Homo sapiens TXNIP (Thioredoxin-interacting protein) [Q9H3M7] (entries 1 to 194 of 388)

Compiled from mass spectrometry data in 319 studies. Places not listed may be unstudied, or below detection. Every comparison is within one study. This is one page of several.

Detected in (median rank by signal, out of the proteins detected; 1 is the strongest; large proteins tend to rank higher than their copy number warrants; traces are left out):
- proximal tubular epithelial cells; rank 1100 of 6400 (1 study)
- choroid plexus organoids; rank 1700 of 6300 (1 study)
- HBLAK cells; rank 1100 of 2400 (1 study)
- RT-112 cells; rank 1100 of 2600 (1 study)
- 3D bone model; rank 1300 of 3300 (1 study)
- enteroids; rank 1700 of 6300 (1 study)
- fibroblasts (Homo sapiens with Murine respirovirus); rank 1900 of 7300 (1 study)
- CD4+ T cells; rank 2100 of 7700 (2 studies, 1500 to 2800)
- cardiac fibroblasts; rank 1600 of 3900 (1 study)
- HFFF-TERT fibroblasts (Homo sapiens with human cytomegalovirus); rank 1900 of 5800 (1 study)
- pleura; rank 1900 of 5500 (1 study)
- blood neutrophils; rank 1600 of 4000 (7 studies, 1200 to 1800)
- KM12 cells; rank 2200 of 6700 (1 study)
- skin organoid epidermis; rank 2300 of 7100 (1 study)
- MDA-MB-231-LM2 cells; rank 2000 of 5600 (1 study)
- jejunal enteroids; rank 2200 of 6700 (1 study)
- organotypic epidermis; rank 2300 of 6700 (1 study)
- dermal fibroblasts; rank 2200 of 5900 (3 studies, 1900 to 3000)
- cholangiocytes; rank 2500 of 7500 (1 study)
- monocytes (Homo sapiens with Zika virus); rank 1500 of 2800 (1 study)
- MRC-5 cells; rank 2300 of 5900 (1 study)
- ARPE-19 cells; rank 2700 of 8300 (1 study)
- monocytes; rank 1600 of 2800 (1 study)
- NB4 cells; rank 1900 of 3800 (1 study)
- CD8+ T cell clones; rank 1600 of 2800 (1 study)
- MCF10A cells; rank 2400 of 6300 (5 studies, 1700 to 4600)
- MelJuSo cells; rank 2500 of 6700 (1 study)
- diffuse intrinsic pontine glioma cells; rank 1900 of 3800 (1 study)
- skin-derived mast cells; rank 2000 of 4100 (1 study)
- prostate cancer organoids; rank 2600 of 7100 (1 study)
- PSN1 cells; rank 2900 of 8900 (1 study)
- HaCaT cells; rank 2600 of 6800 (2 studies, 2000 to 3100)
- HFFF-TERT fibroblasts; rank 2600 of 6900 (2 studies, 2500 to 2800)
- pericytes; rank 2500 of 6500 (1 study)
- iPSC-derived astrocytes; rank 2600 of 6800 (3 studies, 730 to 3100)
- epidermis of skin equivalent; rank 1900 of 3700 (1 study)
- HFFF-TERT fibroblasts (Homo sapiens with Human betaherpesvirus 5); rank 2500 of 6200 (1 study)
- NCI-H660 cells; rank 3200 of 9500 (1 study)
- colorectal cancer organoids; rank 2600 of 6300 (2 studies, 1900 to 3300)
- N/TERT-1 keratinocytes; rank 2700 of 6900 (1 study)
- CD8+ T cells; rank 1800 of 2900 (1 study)
- AsPC-1 cells; rank 2700 of 6700 (1 study)
- sputum; rank 1700 of 2600 (1 study)
- neutrophils; rank 1900 of 3200 (3 studies, 1800 to 2200)
- MV4-11 cells; rank 2900 of 7400 (3 studies, 2100 to 3000)
- SK-BR-3 cells; rank 2500 of 5600 (1 study)
- T cells; rank 2400 of 5100 (3 studies, 2400 to 2900)
- T47D cells; rank 2600 of 5600 (1 study)
- induced pluripotent stem cells; rank 3100 of 7900 (4 studies, 1000 to 6500)
- CD4+CCR6+ T cells; rank 2500 of 5000 (1 study)
- H460 cells; rank 2800 of 6500 (1 study)
- peripheral blood mononuclear cells; rank 2700 of 6100 (4 studies, 2500 to 4000)
- LS180 cells; rank 3700 of 11000 (1 study)
- iPSC-derived endothelial cells; rank 2900 of 6700 (1 study)
- pericytes (Homo sapiens with Human immunodeficiency virus 1 with Severe acute respiratory syndrome coronavirus 2); rank 2900 of 6500 (1 study)
- SUM159PT cells; rank 2800 of 6000 (2 studies, 2300 to 3300)
- intestinal epithelial cell monolayers; rank 2700 of 5500 (1 study)
- MCF-7 cells; rank 3100 of 7300 (10 studies, middle half 2200 to 5000)
- pericytes (Homo sapiens with Severe acute respiratory syndrome coronavirus 2); rank 2900 of 6500 (1 study)
- nasal epithelium ALI culture; rank 2400 of 4300 (1 study)
- MDA-MB-231 cells; rank 2800 of 5600 (16 studies, middle half 2100 to 3200)
- intestinal organoid monolayers (Homo sapiens with microbial community); rank 2900 of 6300 (1 study)
- placenta barrier model; rank 3100 of 7000 (1 study)
- mesenchymal stem cells; rank 3100 of 6900 (2 studies, 2400 to 3800)
- fibroblasts; rank 3100 of 7000 (4 studies, 1800 to 3700)
- THP-1 cells; rank 2900 of 6000 (9 studies, middle half 2600 to 3200)
- nasal epithelium ALI culture (Homo sapiens with Severe acute respiratory syndrome coronavirus 2); rank 2500 of 4300 (1 study)
- K562 cells; rank 3200 of 7000 (15 studies, middle half 2300 to 3500)
- RPMI-8226 cells; rank 3000 of 6200 (2 studies, 2800 to 3200)
- transplanted colon organoids; rank 2600 of 4700 (1 study)
- DLD-1 cells; rank 3000 of 6100 (2 studies, 1600 to 4500)
- heart; rank 2500 of 4300 (2 studies, 2300 to 2800)
- HPAF-II cells; rank 2700 of 4900 (1 study)
- bronchial epithelial cells; rank 2400 of 3700 (1 study)
- urinary bladder; rank 2600 of 4600 (1 study)
- SNU-387 cells; rank 3100 of 6300 (2 studies, 3000 to 3200)
- OCI-AML3 cells; rank 2600 of 4300 (1 study)
- HMC3 cells; rank 3500 of 8100 (2 studies, 3000 to 4100)
- heart left ventricle; rank 3300 of 6800 (2 studies, 2300 to 4200)
- umbilical vein endothelial cells; rank 3200 of 6500 (1 study)
- bone marrow mesenchymal stromal cells; rank 2800 of 4800 (2 studies, 1600 to 3900)
- colon organoids; rank 3500 of 7500 (1 study)
- MRC-5 cells (Homo sapiens with Simian adenovirus Y25 with Severe acute respiratory syndrome coronavirus 2); rank 3100 of 5900 (1 study)
- NCI-H1975 cells; rank 3600 of 7900 (1 study)
- mesangial cells; rank 3400 of 6800 (1 study)
- 22Rv1 cells; rank 3000 of 5200 (1 study)
- colon goblet cells; rank 3400 of 6800 (1 study)
- TEX cells; rank 3500 of 6800 (1 study)
- OPM-2 cells; rank 3800 of 8100 (1 study)
- AML cells; rank 3100 of 5200 (2 studies, 3000 to 3200)
- astrocytes (Homo sapiens with Human immunodeficiency virus 1 with Severe acute respiratory syndrome coronavirus 2); rank 3200 of 5600 (1 study)
- PNT1A cells; rank 3100 of 5300 (1 study)
- MEG-01 cells; rank 3700 of 7300 (2 studies, 3300 to 4000)
- interventricular septum; rank 3200 of 5400 (1 study)
- OCI-AML2 cells; rank 2900 of 4400 (1 study)
- SW1990 cells; rank 3600 of 7000 (1 study)
- LNCaP cells; rank 4100 of 8800 (1 study)
- myotubes; rank 3000 of 4800 (1 study)
- endothelial colony forming cells; rank 4000 of 8300 (1 study)
- KGN cells; rank 2900 of 4100 (3 studies, 2400 to 3300)
- astrocytes; rank 3300 of 5600 (1 study)
- monocyte-derived macrophages; rank 3400 of 5800 (4 studies, 3100 to 4100)
- ovarian tumor; rank 4200 of 8900 (1 study)
- SW620 cells; rank 3700 of 6800 (3 studies, 2700 to 4100)
- THP-1 macrophages; rank 3400 of 5600 (3 studies, 3300 to 3600)
- BT-474 cells; rank 4000 of 7700 (2 studies, 2900 to 5100)
- HUVEC; rank 4300 of 8900 (2 studies, 4200 to 4400)
- HFFF2 cells; rank 3700 of 6700 (1 study)
- dental pulp stem cells; rank 3000 of 4400 (1 study)
- luminal progenitor cells; rank 3500 of 5800 (1 study)
- carotid atherosclerotic plaque; rank 3100 of 4400 (1 study)
- cancer-associated fibroblasts; rank 3800 of 6700 (2 studies, 3300 to 4200)
- urothelial cells; rank 4000 of 7500 (1 study)
- astrocytes (Homo sapiens with Severe acute respiratory syndrome coronavirus 2); rank 3500 of 5600 (1 study)
- MDA-MB-468 cells; rank 4200 of 8200 (2 studies, 2200 to 6200)
- HFFF-TERT fibroblasts (Homo sapiens with Vaccinia virus); rank 3900 of 6900 (2 studies, 3800 to 3900)
- microglia; rank 4000 of 7200 (1 study)
- iPSC-derived midbrain progenitor cells; rank 3800 of 6700 (1 study)
- iPSC-derived microglia; rank 3800 of 6500 (1 study)
- urothelial cells (Homo sapiens with BK polyomavirus); rank 4100 of 7500 (1 study)
- Capan-2 cells; rank 3400 of 4900 (1 study)
- foreskin fibroblasts; rank 3300 of 4800 (1 study)
- naive T cells; rank 3600 of 5400 (1 study)
- left atrium; rank 3500 of 5300 (1 study)
- RKO cells; rank 3800 of 5900 (1 study)
- SH-SY5Y cells; rank 4700 of 9000 (6 studies, 3100 to 5400)
- pancreatic tumor; rank 4500 of 8200 (2 studies, 4400 to 4500)
- A375 cells; rank 4200 of 7100 (2 studies, 3900 to 4500)
- iPSC-derived cardiomyocytes; rank 5200 of 11000 (1 study)
- midbrain organoids; rank 4000 of 6300 (1 study)
- synovial membrane; rank 4200 of 7000 (1 study)
- cervical squamous cell carcinoma cells; rank 4000 of 6300 (1 study)
- peripheral blood leukemia cells; rank 3700 of 5500 (1 study)
- osteoblasts; rank 4200 of 7100 (1 study)
- HEK293T cells; rank 4700 of 8900 (2 studies, 4400 to 5100)
- lung; rank 5000 of 9800 (2 studies, 3900 to 6100)
- low-grade serous ovarian carcinoma cell lines; rank 3700 of 5500 (1 study)
- breast; rank 4300 of 7300 (1 study)
- Jurkat cells; rank 4600 of 8000 (2 studies, 3300 to 5800)
- myocardium; rank 4000 of 6000 (1 study)
- telencephalic organoids; rank 3900 of 5900 (1 study)
- brain; rank 4100 of 6300 (1 study)
- MM.1S cells; rank 4300 of 7000 (3 studies, 3600 to 4700)
- LX-2 cells; rank 4500 of 7300 (2 studies, 4200 to 4800)
- renal proximal tubular epithelial cells; rank 4600 of 7500 (1 study)
- SK-N-BE(2) cells; rank 4600 of 7600 (1 study)
- OCI-Ly1 cells; rank 4700 of 7900 (1 study)
- iPSC-derived neural cells; rank 4800 of 8300 (1 study)
- LM2 cells; rank 4500 of 7100 (1 study)
- pancreatic cancer cells; rank 4500 of 7000 (2 studies, 3600 to 5400)
- GSC456 glioblastoma stem cells; rank 4500 of 7000 (1 study)
- cerebral organoids; rank 4200 of 6100 (1 study)
- OECM-1 cells; rank 4400 of 6700 (1 study)
- liver endothelial cells; rank 4900 of 8400 (1 study)
- RCC4 cells; rank 4300 of 6300 (1 study)
- renal proximal tubular epithelial cells (Homo sapiens with BK polyomavirus); rank 4700 of 7500 (1 study)
- MIA PaCa-2 cells; rank 4500 of 7000 (1 study)
- articular chondrocytes; rank 4600 of 7200 (1 study)
- NALM-6 cells; rank 5000 of 8100 (1 study)
- NCI-H929 cells; rank 5100 of 8500 (1 study)
- lentoid bodies; rank 5200 of 8700 (1 study)
- bone marrow mesenchymal stem cells; rank 4700 of 7100 (1 study)
- HepG2 cells; rank 5100 of 8200 (7 studies, 2700 to 5400)
- KM12C cells; rank 4700 of 6800 (1 study)
- kidney tubular epithelial cells; rank 5500 of 9200 (1 study)
- SNU-C5 cells; rank 5100 of 8000 (1 study)
- KYSE-270 cells; rank 5200 of 8300 (1 study)
- 1BR3-hTERT cells; rank 5000 of 7400 (1 study)
- Calu-3 cells (Homo sapiens with Severe acute respiratory syndrome coronavirus 2); rank 5000 of 7400 (1 study)
- SW480 cells; rank 5400 of 8500 (2 studies, 4500 to 6300)
- colorectal tumor; rank 5900 of 10000 (1 study)
- liver; rank 5100 of 7500 (2 studies, 4800 to 5400)
- LP-1 cells; rank 5400 of 8100 (1 study)
- Merkel cell carcinoma xenograft tumor (Homo sapiens with Mus musculus); rank 6300 of 11000 (1 study)
- kidney endothelial cells; rank 5600 of 8500 (1 study)
- leukemic stem/progenitor cells; rank 5400 of 7800 (1 study)
- HCT116 cells; rank 6400 of 11000 (1 study)
- brain endothelial cells; rank 5700 of 8500 (1 study)
- cardiac endothelial cells; rank 5700 of 8400 (1 study)
- head and neck squamous cell carcinoma tumor; rank 6000 of 9200 (1 study)
- lung endothelial cells; rank 5800 of 8500 (1 study)
- PC-3 cells; rank 6100 of 9000 (1 study)
- Huh7 cells; rank 7000 of 11000 (1 study)
- SK-MEL-28 cells; rank 7200 of 11000 (1 study)

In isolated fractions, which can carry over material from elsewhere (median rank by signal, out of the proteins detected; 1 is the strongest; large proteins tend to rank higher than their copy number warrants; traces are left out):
- trophectoderm stem cells, extracellular vesicles; rank 500 of 2300 (1 study)
- K562 cells, lysosomes; rank 910 of 3700 (1 study)
- amniotic fluid, extracellular vesicles; rank 870 of 3400 (1 study)
- fibroblasts, organelles; rank 2000 of 6700 (1 study)

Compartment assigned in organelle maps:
- plasma membrane (UniProt gives cytoplasm and nucleus); HFFF2 cells, fibroblasts, CFBE41o- cells
- mitochondrion (UniProt gives cytoplasm and nucleus); NCI-H1975 cells, NCI-H2009 cells, NCI-H727 cells

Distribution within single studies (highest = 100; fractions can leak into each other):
- kidney cancer cell lines 100, upper aerodigestive tract cancer cell lines 95, pancreas cancer cell lines 82, stomach cancer cell lines 66, down to endometrium cancer cell lines 19
- MDA-MB-231 cells 100, HCC1599 cells 69, SUM185PE cells 65, HCC2157 cells 43, down to MDA-MB-468 cells 12
- TALL-104 cells 100, MHH-CALL-4 cells 74, COG-LL-355h cells 72, CCRF-HSB-2 cells 42, down to Jurkat cells 12
- fractions of trophectoderm stem cells: extracellular vesicles 100, nanovesicles 4